# PLCB3, 1-phosphatidylinositol 4,5-bisphosphate phosphodiesterase, Sus scrofa

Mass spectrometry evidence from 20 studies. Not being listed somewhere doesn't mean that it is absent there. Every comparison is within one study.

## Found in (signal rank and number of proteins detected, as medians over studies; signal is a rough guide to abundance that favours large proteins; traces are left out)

jejunum | no. 550 of 3500 (1 study)
granulosa cells | no. 740 of 4300 (1 study)
anterior pituitary cells | no. 950 of 6400 (1 study)
ileum | no. 700 of 3300 (1 study)
duodenum | no. 900 of 3500 (1 study)
lung | no. 960 of 2800 (2 studies, 530 to 1400)
jejunum | no. 740 of 1300 (1 study)
cecum | no. 1300 of 3500 (1 study)
small intestine submucosa | no. 800 of 1300 (1 study)
pancreatic ductal organoids | no. 2200 of 8300 (1 study)
lung lower lobe | no. 1500 of 3200 (1 study)
cerebral cortex | no. 1800 of 4600 (1 study)
lung upper lobe | no. 1500 of 2900 (1 study)
kidney | no. 1600 of 3300 (1 study)
right atrium | no. 2300 of 5200 (1 study)
caudate nucleus | no. 2300 of 5100 (1 study)
left ventricle | no. 2300 of 5000 (1 study)
distal colon | no. 1800 of 3200 (1 study)
stomach pylorus | no. 1800 of 3000 (1 study)
right ventricle | no. 2300 of 5000 (1 study)
lung | no. 2700 of 6100 (1 study)
left atrium | no. 2600 of 5200 (1 study)
endometrium | no. 3000 of 5100 (1 study)
liver | no. 3600 of 5600 (1 study)
pancreas | no. 4000 of 6500 (2 studies, 3700 to 4300)

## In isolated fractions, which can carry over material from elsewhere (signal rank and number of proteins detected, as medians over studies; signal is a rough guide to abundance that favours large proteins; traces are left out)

seminal plasma, extracellular vesicles | no. 220 of 1700 (3 studies, 130 to 230)

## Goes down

PEDV infection vs uninfected control, in jejunum of 7-day-old piglets: 1.6x (n=7)

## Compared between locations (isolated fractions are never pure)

jejunum vs proximal colon, in gastrointestinal mucus of adult pig: 1.4x higher (n=3)